Autophagy-related 8b, isoform A (Atg8b), Drosophila melanogaster

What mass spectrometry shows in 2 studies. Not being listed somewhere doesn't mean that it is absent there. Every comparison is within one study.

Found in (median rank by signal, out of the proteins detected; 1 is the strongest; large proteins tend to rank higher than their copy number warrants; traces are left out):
testis [#2300 of 5700 (1 study)]

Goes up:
whole third instar Drosophila melanogaster larvae | heterozygous atg2 mutation vs mtDNA mutator alone | 2.3x (n=4)

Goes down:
whole third instar Drosophila melanogaster larvae | POLγ exonuclease-deficient mtDNA mutator vs tamas wild-type control | 1.6x (n=4)